== OOP – Organellar oligopeptidase A, chloroplastic/mitochondrial in Arabidopsis thaliana [Q94AM1] ==

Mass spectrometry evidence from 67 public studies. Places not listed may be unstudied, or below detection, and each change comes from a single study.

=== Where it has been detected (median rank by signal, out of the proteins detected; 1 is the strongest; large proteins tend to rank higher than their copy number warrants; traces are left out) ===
  leaf epidermis; no. 130 of 3700 (1 study)
  leaf epidermis (Arabidopsis thaliana with Fusarium graminearum); no. 370 of 3600 (1 study)
  whole plant; no. 490 of 4600 (5 studies, 330 to 1900)
  mature pollen; no. 500 of 3700 (1 study)
  embryo; no. 360 of 1900 (1 study)
  cell suspension culture; no. 620 of 4800 (1 study)
  rosette; no. 470 of 2500 (5 studies, 130 to 1300)
  seedling; no. 630 of 3800 (19 studies, middle half 480 to 930)
  leaf; no. 500 of 2300 (16 studies, middle half 290 to 670)
  shoot; no. 760 of 4400 (5 studies, 400 to 1100)
  seedling (Arabidopsis thaliana with Actinacidiphila cocklensis); no. 550 of 2400 (1 study)
  seedling (Arabidopsis thaliana with Actinacidiphila bryophytorum); no. 550 of 2400 (1 study)
  cultured cells; no. 740 of 3500 (3 studies, 450 to 1800)
  root; no. 1100 of 5700 (6 studies, 620 to 2600)
  seed; no. 1100 of 4600 (2 studies, 440 to 1700)
  dry seed; no. 970 of 2800 (1 study)

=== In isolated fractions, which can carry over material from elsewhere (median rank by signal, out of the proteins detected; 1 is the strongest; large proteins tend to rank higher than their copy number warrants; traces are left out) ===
  leaf, apoplastic fluid; no. 130 of 1300 (1 study)
  leaf, ammonium sulfate fraction; no. 240 of 1300 (1 study)
  hypocotyl, cytosol; no. 370 of 2900 (1 study)
  leaf, chloroplasts; no. 280 of 1400 (1 study)
  leaf apoplast, apoplastic fluid (Arabidopsis thaliana with Albugo laibachii); no. 370 of 2000 (1 study)
  leaf apoplast, apoplastic fluid; no. 370 of 1800 (1 study)
  leaf apoplast, apoplastic fluid (Arabidopsis thaliana with Albugo candida); no. 470 of 2000 (1 study)
  leaf, membranes; no. 570 of 2600 (1 study)
  cotyledon, soluble fraction; no. 510 of 1800 (1 study)
  cell suspension culture, soluble fraction; no. 1000 of 6000 (1 study)
  seed, polysomes; no. 950 of 5300 (1 study)
  seed, monosomes; no. 1800 of 6300 (1 study)

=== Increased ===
  seeds of Arabidopsis thaliana accession Cvi-0 vs seeds of Arabidopsis thaliana accession Col-0 | Cvi-0 vs Col-0, imbibed seeds, monosomal fraction | 2.6× (n=3)
  seeds of Arabidopsis thaliana accession Cvi-0 vs seeds of Arabidopsis thaliana accession Col-0 | Cvi-0 vs Col-0, imbibed seeds, polysomal fraction | 1.9× (n=3)
  whole seedlings of Arabidopsis thaliana Col-0 grown 3 days in the dark | 48 h white light vs 0 h (etiolated) | 1.5× (n=3)
  whole seedlings of Arabidopsis thaliana Col-0 grown 3 days in the dark | 72 h white light vs 0 h (etiolated) | 2.5× (n=3)
  whole seedlings of Arabidopsis thaliana Col-0 grown 3 days in the dark | 96 h white light vs 0 h (etiolated) | 2.3× (n=3)
  3-day-old Arabidopsis thaliana seedlings | bpg2-2 mutant vs wild type | 1.9× (n=3)
  3-day-old Arabidopsis thaliana seedlings | heterozygous uS10c deletion vs wild type | 2.7× (n=3)
  3-day-old Arabidopsis thaliana seedlings | bpg2 mutant with heterozygous uS10c deletion vs wild type | 2.1× (n=3)

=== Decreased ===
  seeds of Arabidopsis thaliana Col-0 | 48 h vs 26 h after imbibition | 1.5× (n=3)
  seeds of Arabidopsis thaliana accession Col-0 | imbibed (48 h) vs freshly harvested seeds, polysomal fraction | 3.2× (n=3)